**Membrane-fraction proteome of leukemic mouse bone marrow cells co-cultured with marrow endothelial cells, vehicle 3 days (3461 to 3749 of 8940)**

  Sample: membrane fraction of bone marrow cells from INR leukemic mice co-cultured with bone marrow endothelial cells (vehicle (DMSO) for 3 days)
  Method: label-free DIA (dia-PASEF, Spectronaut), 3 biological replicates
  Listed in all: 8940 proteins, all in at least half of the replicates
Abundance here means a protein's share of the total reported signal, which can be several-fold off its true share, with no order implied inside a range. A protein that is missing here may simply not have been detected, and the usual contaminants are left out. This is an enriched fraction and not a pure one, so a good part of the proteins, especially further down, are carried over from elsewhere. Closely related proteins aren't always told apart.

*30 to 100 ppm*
symbol	protein id	protein name	known location
A2m	Q6GQT1	Alpha-2-macroglobulin-P	secreted
Abhd17a	Q99JW1	Alpha/beta hydrolase domain-containing protein 17A	cell membrane and endosome membrane
Abhd6	Q8R2Y0	Monoacylglycerol lipase ABHD6	late endosome membrane and lysosome
Actr10	Q9QZB7	Actin-related protein 10	cytoplasm and cytoskeleton
Adck5	Q80V03	Uncharacterized aarF domain-containing protein kinase 5	membrane
Akr7a2	Q8CG76	Aflatoxin B1 aldehyde reductase member 2	mitochondrion and Golgi
Alg3	Q8K2A8	Dol-P-Man:Man(5)GlcNAc(2)-PP-Dol alpha-1,3-mannosyltransferase	endoplasmic reticulum
Alkbh7	Q9D6Z0	Alpha-ketoglutarate-dependent dioxygenase alkB homolog 7, mitochondrial	mitochondrion
Amacr	O09174	Alpha-methylacyl-CoA racemase	peroxisome and mitochondrion
Ambra1	A2AH22	Activating molecule in BECN1-regulated autophagy protein 1	endoplasmic reticulum and cytoplasm
Amdhd2	Q8JZV7	N-acetylglucosamine-6-phosphate deacetylase	
Ankrd17	Q99NH0	Ankyrin repeat domain-containing protein 17	cytoplasm and nucleus
Ap1g2	O88512	AP-1 complex subunit gamma-like 2	Golgi and cytoplasmic vesicle membrane
Ap1s2	Q9DB50	AP-1 complex subunit sigma-2	Golgi and cytoplasmic vesicle membrane
Apbb1ip	Q8R5A3	Amyloid beta A4 precursor protein-binding family B member 1-interacting protein	cell membrane and cell projection
Aph1a	Q8BVF7	Gamma-secretase subunit APH-1A	endoplasmic reticulum and Golgi
Arb2a	Q3TNH5	Cotranscriptional regulator ARB2A	nucleus and cytoplasm
Arfgef2	A2A5R2	Brefeldin A-inhibited guanine nucleotide-exchange protein 2	cytoplasm and membrane
Arhgap15	Q811M1	Rho GTPase-activating protein 15	cytoplasm and membrane
Arid1b	E9Q4N7	AT-rich interactive domain-containing protein 1B	nucleus
Arih1	Q9Z1K5	E3 ubiquitin-protein ligase ARIH1	cytoplasm and nucleus
Arrb1	Q8BWG8	Beta-arrestin-1	cytoplasm and nucleus
Atp11c	Q9QZW0	Phospholipid-transporting ATPase 11C	cell membrane and endoplasmic reticulum
Atp13a2	Q9CTG6	Polyamine-transporting ATPase 13A2	lysosome and late endosome membrane
Atxn2	O70305	Ataxin-2	cytoplasm
Aurkb	O70126	Aurora kinase B	nucleus and chromosome
B4galt4	Q9JJ04	Beta-1,4-galactosyltransferase 4	Golgi and secreted
Bag1	Q60739	BAG family molecular chaperone regulator 1	nucleus and cytoplasm
Bcl7a	Q9CXE2	B-cell CLL/lymphoma 7 protein family member A	
Bola3	Q8CEI1	BolA-like protein 3	mitochondrion
Bpnt1	Q9Z0S1	3'(2'),5'-bisphosphate nucleotidase 1	
Brca2	P97929	Breast cancer type 2 susceptibility protein homolog	nucleus and cytoplasm
Brcc3	P46737	Lys-63-specific deubiquitinase BRCC36	nucleus and cytoplasm
Brip1	Q5SXJ3	Fanconi anemia group J protein homolog	nucleus and cytoplasm
Brms1	Q99N20	Breast cancer metastasis-suppressor 1 homolog	nucleus and cytoplasm
C2cd2l	Q80X80	Phospholipid transfer protein C2CD2L	endoplasmic reticulum and cell membrane
C2cd5	Q7TPS5	C2 domain-containing protein 5	cytoplasmic vesicle membrane and cytoplasm
Calhm2	Q8VEC4	Calcium homeostasis modulator protein 2	cell membrane
Camlg	P49070	Guided entry of tail-anchored proteins factor CAMLG	endoplasmic reticulum
Carm1	Q9WVG6	Histone-arginine methyltransferase CARM1	nucleus and cytoplasm
Cars2	Q8BYM8	Probable cysteine--tRNA ligase, mitochondrial	mitochondrion
Casp6	O08738	Caspase-6	cytoplasm and nucleus
Cdc123	Q8CII2	Translation initiation factor eIF2 assembly protein	cytoplasm
Cebpa	P53566	CCAAT/enhancer-binding protein alpha	nucleus and nucleolus
Cep55	Q8BT07	Centrosomal protein of 55 kDa	cytoplasm and cytoskeleton
Cep63	Q3UPP8	Centrosomal protein of 63 kDa	cytoplasm and cytoskeleton
Cgnl1	Q6AW69	Cingulin-like protein 1	cell junction and tight junction
Clcn5	Q9WVD4	H(+)/Cl(-) exchange transporter 5	Golgi and endosome membrane
Clk3	O35492	Dual specificity protein kinase CLK3	nucleus and cytoplasm
Cnn2	Q08093	Calponin-2	
Cnot2	Q8C5L3	CCR4-NOT transcription complex subunit 2	cytoplasm and nucleus
Cog1	Q9Z160	Conserved oligomeric Golgi complex subunit 1	Golgi
Cog7	Q3UM29	Conserved oligomeric Golgi complex subunit 7	Golgi
Cog8	Q9JJA2	Conserved oligomeric Golgi complex subunit 8	Golgi
Col18a1	P39061	Collagen alpha-1(XVIII) chain	secreted and extracellular space
Commd4	Q9CQ02	COMM domain-containing protein 4	cytoplasm and nucleus
Crkl	P47941	Crk-like protein	
Csnk2a2	O54833	Casein kinase II subunit alpha'	nucleus and cytoplasm
Cstf3	Q99LI7	Cleavage stimulation factor subunit 3	nucleus
Ctso	Q8BM88	Cathepsin O	lysosome
Cwf19l1	Q8CI33	CWF19-like protein 1	
Czib	Q8BHG2	CXXC motif containing zinc binding protein	
D2hgdh	Q8CIM3	D-2-hydroxyglutarate dehydrogenase, mitochondrial	mitochondrion
Dbn1	Q9QXS6	Drebrin	cytoplasm and cell projection
Dbr1	Q923B1	Lariat debranching enzyme	nucleus
Dcaf13	Q6PAC3	DDB1- and CUL4-associated factor 13	nucleus and nucleolus
Dck	P43346	Deoxycytidine kinase	nucleus
Dennd10	Q9D8N2	DENN domain-containing protein 10	late endosome
Dhrs3	O88876	Short-chain dehydrogenase/reductase 3	membrane
Dhx29	Q6PGC1	ATP-dependent RNA helicase DHX29	cytoplasm
Dmac1	Q9CQ00	Distal membrane-arm assembly complex protein 1	mitochondrion
Dnaaf10	Q8BGF3	Dynein axonemal assembly factor 10	dynein axonemal particle
Dnajc2	P54103	DnaJ homolog subfamily C member 2	nucleus and cytoplasm
Dock11	A2AF47	Dedicator of cytokinesis protein 11	
Dok2	O70469	Docking protein 2	
Dtd1	Q9DD18	D-aminoacyl-tRNA deacylase 1	nucleus and cytoplasm
Dtna	Q9D2N4	Dystrobrevin alpha	cytoplasm and synapse
Elp2	Q91WG4	Elongator complex protein 2	cytoplasm and nucleus
Eml4	Q3UMY5	Echinoderm microtubule-associated protein-like 4	cytoplasm and cytoskeleton
Epha7	Q61772	Ephrin type-A receptor 7	cell membrane
Erh	P84089	Enhancer of rudimentary homolog	nucleus
Ets1	P27577	Protein C-ets-1	nucleus and cytoplasm
Exd2	Q8VEG4	Exonuclease 3'-5' domain-containing protein 2	mitochondrion and nucleus
Fam50a	Q9WV03	Protein FAM50A	nucleus
Fastkd5	Q7TMV3	FAST kinase domain-containing protein 5, mitochondrial	mitochondrion
Fcho1	Q8K285	F-BAR domain only protein 1	membrane and clathrin-coated pit
Flad1	Q8R123	FAD synthase	cytoplasm
Fn1	P11276	Fibronectin	secreted and extracellular space
Fndc3b	Q6NWW9	Fibronectin type III domain-containing protein 3B	membrane
Fyb1	O35601	FYN-binding protein 1	cytoplasm and nucleus
Galnt4	O08832	Polypeptide N-acetylgalactosaminyltransferase 4	Golgi
Galnt6	Q8C7U7	Polypeptide N-acetylgalactosaminyltransferase 6	Golgi
Gatad2a	Q8CHY6	Transcriptional repressor p66 alpha	nucleus and chromosome
Gcc2	Q8CHG3	GRIP and coiled-coil domain-containing protein 2	cytoplasm and Golgi
Gda	Q9R111	Guanine deaminase	
Gga2	Q6P5E6	ADP-ribosylation factor-binding protein GGA2	Golgi and endosome membrane
Gmds	Q8K0C9	GDP-mannose 4,6 dehydratase	
Gmppb	Q8BTZ7	Mannose-1-phosphate guanylyltransferase catalytic subunit beta	cytoplasm
Gna15	P30678	Guanine nucleotide-binding protein subunit alpha-15	
Gne	Q91WG8	Bifunctional UDP-N-acetylglucosamine 2-epimerase/N-acetylmannosamine kinase	cytoplasm and cytosol
Gosr1	O88630	Golgi SNAP receptor complex member 1	Golgi
Grwd1	Q810D6	Glutamate-rich WD repeat-containing protein 1	nucleus and nucleolus
Guf1	Q8C3X4	Translation factor Guf1, mitochondrial	mitochondrion
Hacd4	A2AKM2	Very-long-chain (3R)-3-hydroxyacyl-CoA dehydratase 4	endoplasmic reticulum
Hck	P08103	Tyrosine-protein kinase HCK	cytoplasmic vesicle and secretory vesicle
Heatr3	Q8BQM4	HEAT repeat-containing protein 3	
Helz2	E9QAM5	3'-5' exoribonuclease HELZ2	cytoplasm
Herc4	Q6PAV2	Probable E3 ubiquitin-protein ligase HERC4	cytoplasm and cytosol
Herpud1	Q9JJK5	Homocysteine-responsive endoplasmic reticulum-resident ubiquitin-like domain member 1 protein	endoplasmic reticulum
Hmgb3	O54879	High mobility group protein B3	nucleus and chromosome
Iah1	Q9DB29	Isoamyl acetate-hydrolyzing esterase 1 homolog	
Icoslg	Q9JHJ8	ICOS ligand	cell membrane
Ifi204	P0DOV2	Interferon-activable protein 204	nucleus and nucleolus
Ifnar2	O35664	Interferon alpha/beta receptor 2	cell membrane and secreted
Igbp1	Q61249	Immunoglobulin-binding protein 1	cytoplasm
Inpp5b	Q8K337	Type II inositol 1,4,5-trisphosphate 5-phosphatase	cytoplasm and cytosol
Ints2	Q80UK8	Integrator complex subunit 2	nucleus and cytoplasm
Ints4	Q8CIM8	Integrator complex subunit 4	nucleus and cytoplasm
Ints5	Q8CHT3	Integrator complex subunit 5	nucleus and cytoplasm
Ipo4	Q8VI75	Importin-4	cytoplasm and nucleus
Itgax	Q9QXH4	Integrin alpha-X	membrane
Itgb5	O70309	Integrin beta-5	cell membrane
Iws1	Q8C1D8	Protein IWS1 homolog	nucleus
Kank2	Q8BX02	KN motif and ankyrin repeat domain-containing protein 2	cytoplasm and mitochondrion
Kpna1	Q60960	Importin subunit alpha-5	cytoplasm and nucleus
Lama5	Q61001	Laminin subunit alpha-5	secreted and extracellular space
Lbp	Q61805	Lipopolysaccharide-binding protein	secreted and cytoplasmic granule membrane
Lcp2	Q60787	Lymphocyte cytosolic protein 2	cytoplasm
Leng8	Q8CBY3	Leukocyte receptor cluster member 8 homolog	
Lilrb4a	Q64281	Leukocyte immunoglobulin-like receptor subfamily B member 4A	cell membrane
Lpp	Q8BFW7	Lipoma-preferred partner homolog	nucleus and cytoplasm
Lrp10	Q7TQH7	Low-density lipoprotein receptor-related protein 10	membrane and coated pit
Lrrfip2	Q91WK0	Leucine-rich repeat flightless-interacting protein 2	
Lyrm2	Q8R033	LYR motif-containing protein 2	mitochondrion
Mad1l1	Q9WTX8	Mitotic spindle assembly checkpoint protein MAD1	nucleus and chromosome
Magi1	Q6RHR9	Membrane-associated guanylate kinase, WW and PDZ domain-containing protein 1	cytoplasm and cell membrane
Maoa	Q64133	Amine oxidase [flavin-containing] A	mitochondrion
Map3k20	Q9ESL4	Mitogen-activated protein kinase kinase kinase 20	cytoplasm and nucleus
Med1	Q925J9	Mediator of RNA polymerase II transcription subunit 1	nucleus
Mepce	Q8K3A9	7SK snRNA methylphosphate capping enzyme	nucleus
Mfap3l	Q9D3X9	Microfibrillar-associated protein 3-like	cell membrane and nucleus
Milr1	Q3TB92	Allergin-1	cell membrane and secreted
Mmp14	P53690	Matrix metalloproteinase-14	cell membrane and melanosome
Mmrn2	A6H6E2	Multimerin-2	secreted and extracellular space
Mospd1	Q8VEL0	Motile sperm domain-containing protein 1	endoplasmic reticulum and Golgi
Mpi	Q924M7	Mannose-6-phosphate isomerase	cytoplasm
Mrpl48	Q8JZS9	Large ribosomal subunit protein mL48	mitochondrion
Mrpl49	Q9CQ40	Large ribosomal subunit protein mL49	mitochondrion
Mrps12	O35680	Small ribosomal subunit protein uS12m	mitochondrion
Mtfr1l	Q9CWE0	Mitochondrial fission regulator 1-like	mitochondrion
Mtmr9	Q9Z2D0	Myotubularin-related protein 9	cytoplasm and cell projection
Myo1d	Q5SYD0	Unconventional myosin-Id	cytoplasm and perikaryon
Nacc1	Q7TSZ8	Nucleus accumbens-associated protein 1	nucleus and cytoplasm
Ndrg3	Q9QYF9	Protein NDRG3	
Necap1	Q9CR95	Adaptin ear-binding coat-associated protein 1	cytoplasmic vesicle and clathrin-coated vesicle membrane
Nme3	Q9WV85	Nucleoside diphosphate kinase 3	mitochondrion and cytoplasm
Npc2	Q9Z0J0	NPC intracellular cholesterol transporter 2	secreted and endoplasmic reticulum
Nt5dc1	Q8C5P5	5'-nucleotidase domain-containing protein 1	
Nup153	E9Q3G8	Nuclear pore complex protein Nup153	nucleus and nuclear pore complex
Osbpl1a	Q91XL9	Oxysterol-binding protein-related protein 1	late endosome
Paip1	Q8VE62	Polyadenylate-binding protein-interacting protein 1	cytoplasm
Panx1	Q9JIP4	Pannexin-1	cell membrane and endoplasmic reticulum
Papss1	Q60967	Bifunctional 3'-phosphoadenosine 5'-phosphosulfate synthase 1	
Parn	Q8VDG3	Poly(A)-specific ribonuclease PARN	nucleus and cytoplasm
Pcyt2	Q922E4	Ethanolamine-phosphate cytidylyltransferase	
Pex10	B1AUE5	Peroxisome biogenesis factor 10	peroxisome
Pfdn6	Q03958	Prefoldin subunit 6	
Pfn2	Q9JJV2	Profilin-2	cytoplasm and cytoskeleton
Plaur	P35456	Urokinase plasminogen activator surface receptor	cell membrane and secreted
Plrg1	Q922V4	Pleiotropic regulator 1	nucleus
Pnkp	Q9JLV6	Bifunctional polynucleotide phosphatase/kinase	nucleus
Pno1	Q9CPS7	RNA-binding protein PNO1	nucleus and nucleolus
Pnpla8	Q8K1N1	Calcium-independent phospholipase A2-gamma	endoplasmic reticulum and mitochondrion
Polr2e	Q80UW8	DNA-directed RNA polymerases I, II, and III subunit RPABC1	nucleus and nucleolus
Pom121	Q8K3Z9	Nuclear envelope pore membrane protein POM 121	nucleus and nuclear pore complex
Ppif	Q99KR7	Peptidyl-prolyl cis-trans isomerase F, mitochondrial	mitochondrion
Ppih	Q9D868	Peptidyl-prolyl cis-trans isomerase H	nucleus and cytoplasm
Ppil4	Q9CXG3	Peptidyl-prolyl cis-trans isomerase-like 4	nucleus
Ppp2r5a	Q6PD03	Serine/threonine-protein phosphatase 2A 56 kDa regulatory subunit alpha isoform	cytoplasm and nucleus
Ppp4r3a	Q6P2K6	Serine/threonine-protein phosphatase 4 regulatory subunit 3A	cytoplasm and cytoskeleton
Prkch	P23298	Protein kinase C eta type	cytoplasm
Procr	Q64695	Endothelial protein C receptor	membrane
Prpf38a	Q4FK66	Pre-mRNA-splicing factor 38A	nucleus
Prpsap1	Q9D0M1	Phosphoribosyl pyrophosphate synthase-associated protein 1	
Ptpn23	Q6PB44	Tyrosine-protein phosphatase non-receptor type 23	nucleus and cytoplasm
Ptpn9	O35239	Tyrosine-protein phosphatase non-receptor type 9	cytoplasm
Ptprb	B2RU80	Receptor-type tyrosine-protein phosphatase beta	membrane
Pus10	Q9D3U0	tRNA pseudouridine synthase Pus10	nucleus and cytoplasm
Qtrt1	Q9JMA2	Queuine tRNA-ribosyltransferase catalytic subunit 1	cytoplasm and mitochondrion
Raet1e	Q9CZQ6	Retinoic acid early-inducible protein 1-epsilon	cell membrane
Rassf2	Q8BMS9	Ras association domain-containing protein 2	nucleus and cytoplasm
Rcc1l	Q9CYF5	RCC1-like G exchanging factor-like protein	mitochondrion
Rdh5	O55240	Retinol dehydrogenase 5	endoplasmic reticulum
Reep4	Q8K072	Receptor expression-enhancing protein 4	endoplasmic reticulum
Rela	Q04207	Transcription factor p65	nucleus and cytoplasm
Rhbdd2	Q8VEK2	Rhomboid domain-containing protein 2	Golgi
Rhbdf2	Q80WQ6	Inactive rhomboid protein 2	endoplasmic reticulum
Rin3	P59729	Ras and Rab interactor 3	cytoplasm and cytoplasmic vesicle
Rint1	Q8BZ36	RAD50-interacting protein 1	cytoplasm and endoplasmic reticulum
Rnaseh2a	Q9CWY8	Ribonuclease H2 subunit A	nucleus
Rnf149	Q3U2C5	E3 ubiquitin-protein ligase RNF149	membrane
Rnf185	Q91YT2	E3 ubiquitin-protein ligase RNF185	mitochondrion and endoplasmic reticulum
Rnpepl1	G5E872	Aminopeptidase RNPEPL1	
Rpl27	P61358	Large ribosomal subunit protein eL27	cytoplasm and cytosol
Rsrc2	A2RTL5	Arginine/serine-rich coiled-coil protein 2	
Rtf1	A2AQ19	RNA polymerase-associated protein RTF1 homolog	nucleus and nucleoplasm
Sacs	Q9JLC8	Sacsin	cytoplasm
Sardh	Q99LB7	Sarcosine dehydrogenase, mitochondrial	mitochondrion
Scara5	Q8K299	Scavenger receptor class A member 5	cell membrane
Selenom	Q8VHC3	Selenoprotein M	cytoplasm and perinuclear region
Selenoo	Q9DBC0	Protein adenylyltransferase SelO, mitochondrial	mitochondrion
Sell	P18337	L-selectin	cell membrane
Septin10	Q8C650	Septin-10	cytoplasm and cytoskeleton
Sft2d3	Q9CSV6	Vesicle transport protein SFT2C	membrane
Sirt2	Q8VDQ8	NAD-dependent protein deacetylase sirtuin-2	nucleus and cytoplasm
Skic3	F8VPK0	Superkiller complex protein 3	cytoplasm and nucleus
Slc11a2	P49282	Natural resistance-associated macrophage protein 2	Golgi and early endosome membrane
Slc12a4	Q9JIS8	Solute carrier family 12 member 4	cell membrane
Slc25a28	Q8R0Z5	Mitoferrin-2	mitochondrion
Slc28a2	O88627	Sodium/nucleoside cotransporter 2	membrane and apicolateral cell membrane
Slc30a5	Q8R4H9	Proton-coupled zinc antiporter SLC30A5	Golgi and cytoplasmic vesicle
Slc38a9	Q8BGD6	Neutral amino acid transporter 9	lysosome and late endosome membrane
Slc39a4	Q78IQ7	Zinc transporter ZIP4	cell membrane and recycling endosome membrane
Slc43a2	Q8CGA3	Large neutral amino acids transporter small subunit 4	cell membrane and basolateral cell membrane
Slc8a1	P70414	Sodium/calcium exchanger 1	cell membrane
Slirp	Q9D8T7	SRA stem-loop-interacting RNA-binding protein, mitochondrial	mitochondrion and nucleus
Smad5	P97454	Mothers against decapentaplegic homolog 5	cytoplasm and nucleus
Smpdl3b	P58242	Acid sphingomyelinase-like phosphodiesterase 3b	secreted and cell membrane
Snapin	Q9Z266	SNARE-associated protein Snapin	membrane and cytoplasm
Snx17	Q8BVL3	Sorting nexin-17	cytoplasm and early endosome
Sra1	Q80VJ2	Steroid receptor RNA activator 1	nucleus and cytoplasm
Src	P05480	Proto-oncogene tyrosine-protein kinase Src	cell membrane and mitochondrion
Srp54	P14576	Signal recognition particle subunit SRP54	nucleus and cytoplasm
St6galnac4	Q9R2B6	Alpha-N-acetyl-neuraminyl-2,3-beta-galactosyl-1,3-N-acetyl-galactosaminide alpha-2,6-sialyltransferase	Golgi
St7	Q99M96	Suppressor of tumorigenicity 7 protein	membrane
Stam	P70297	Signal transducing adapter molecule 1	cytoplasm and early endosome membrane
Stam2	O88811	Signal transducing adapter molecule 2	cytoplasm and early endosome membrane
Stk10	O55098	Serine/threonine-protein kinase 10	cell membrane
Stk16	O88697	Serine/threonine-protein kinase 16	cytoplasm and perinuclear region
Stx16	Q8BVI5	Syntaxin-16	Golgi
Sun1	Q9D666	SUN domain-containing protein 1	nucleus and cytoplasmic vesicle
Sytl1	Q99N80	Synaptotagmin-like protein 1	endomembrane system and cell membrane
Taco1	Q8K0Z7	Translational activator of cytochrome c oxidase 1	mitochondrion
Tbk1	Q9WUN2	Serine/threonine-protein kinase TBK1	cytoplasm
Thbd	P15306	Thrombomodulin	membrane
Thoc7	Q7TMY4	THO complex subunit 7 homolog	cytoplasm and nucleus
Thy1	P01831	Thy-1 membrane glycoprotein	cell membrane
Tial1	P70318	Nucleolysin TIAR	nucleus and cytoplasm
Tie1	Q06806	Tyrosine-protein kinase receptor Tie-1	cell membrane
Timm13	P62075	Mitochondrial import inner membrane translocase subunit Tim13	mitochondrion
Tlcd3a	Q5ND56	TLC domain-containing protein 3A	cell membrane
Tmem135	Q9CYV5	Transmembrane protein 135	mitochondrion and peroxisome
Tmem223	Q9CQE2	Transmembrane protein 223	mitochondrion
Tmem260	Q8BMD6	Protein O-mannosyl-transferase TMEM260	endoplasmic reticulum
Tmem41a	Q9D8U2	Transmembrane protein 41A	membrane
Tomm40l	Q9CZR3	Mitochondrial import receptor subunit TOM40B	mitochondrion
Tradd	Q3U0V2	Tumor necrosis factor receptor type 1-associated DEATH domain protein	nucleus and cytoplasm
Trappc1	Q5NCF2	Trafficking protein particle complex subunit 1	Golgi and endoplasmic reticulum
Trappc13	Q3TIR1	Trafficking protein particle complex subunit 13	
Trappc2l	Q9JME7	Trafficking protein particle complex subunit 2-like protein	cytoplasm and perinuclear region
Trappc6b	Q9D289	Trafficking protein particle complex subunit 6B	Golgi and endoplasmic reticulum
Trex1	Q91XB0	Three-prime repair exonuclease 1	nucleus and cytoplasm
Trim59	Q922Y2	Tripartite motif-containing protein 59	endoplasmic reticulum
Trip13	Q3UA06	Pachytene checkpoint protein 2 homolog	
Trmt112	Q9DCG9	Multifunctional methyltransferase subunit TRM112-like protein	nucleus and nucleoplasm
Trmt6	Q8CE96	tRNA (adenine(58)-N(1))-methyltransferase non-catalytic subunit TRM6	nucleus
Tspan7	Q62283	Tetraspanin-7	membrane
Ttc7a	Q8BGB2	Tetratricopeptide repeat protein 7A	cytoplasm and cell membrane
Tusc3	Q8BTV1	Dolichyl-diphosphooligosaccharide--protein glycosyltransferase subunit TUSC3	endoplasmic reticulum
Ube2v2	Q9D2M8	Ubiquitin-conjugating enzyme E2 variant 2	
Ubl5	Q9EPV8	Ubiquitin-like protein 5	cytoplasm and nucleus
Ubxn6	Q99PL6	UBX domain-containing protein 6	cytoplasm and cytosol
Ufm1	P61961	Ubiquitin-fold modifier 1	nucleus and cytoplasm
Uqcrq	Q9CQ69	Cytochrome b-c1 complex subunit 8	mitochondrion
Usp19	Q3UJD6	Ubiquitin carboxyl-terminal hydrolase 19	endoplasmic reticulum
Utp20	Q5XG71	Small subunit processome component 20 homolog	nucleus and nucleolus
Vbp1	P61759	Prefoldin subunit 3	cytoplasm and nucleus
Vps41	Q5KU39	Vacuolar protein sorting-associated protein 41 homolog	endosome membrane and late endosome membrane
Washc1	Q8VDD8	WASH complex subunit 1	early endosome membrane and recycling endosome membrane
Wdr3	Q8BHB4	WD repeat-containing protein 3	nucleus and nucleolus
Wiz	O88286	Protein Wiz	nucleus
Wnk1	P83741	Serine/threonine-protein kinase WNK1	cytoplasm and nucleus
Wtap	Q9ER69	Pre-mRNA-splicing regulator WTAP	nucleus and nucleoplasm
Xdh	Q00519	Xanthine dehydrogenase/oxidase	cytoplasm and peroxisome
Xpot	Q9CRT8	Exportin-T	nucleus and cytoplasm
Ythdf2	Q91YT7	YTH domain-containing family protein 2	cytoplasm and cytosol
Zc3hc1	Q80YV2	Zinc finger C3HC-type protein 1	nucleus
Zdhhc21	Q9D270	Palmitoyltransferase ZDHHC21	Golgi and cell membrane
Zpr1	Q62384	Zinc finger protein ZPR1	nucleus and cytoplasm